CTHT_0009920 Putative bhlh/zip transcription factor, Chaetomium thermophilum

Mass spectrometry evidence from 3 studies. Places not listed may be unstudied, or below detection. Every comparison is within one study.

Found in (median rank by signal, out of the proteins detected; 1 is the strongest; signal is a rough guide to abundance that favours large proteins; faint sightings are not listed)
- cultured cells: #1300 of 5000 (1 study)
- mycelium: #1700 of 3700 (1 study)

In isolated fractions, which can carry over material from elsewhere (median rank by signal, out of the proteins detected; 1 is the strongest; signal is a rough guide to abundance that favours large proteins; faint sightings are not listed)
- cultured cells, high-molecular-weight SEC fractions: #860 of 3000 (1 study)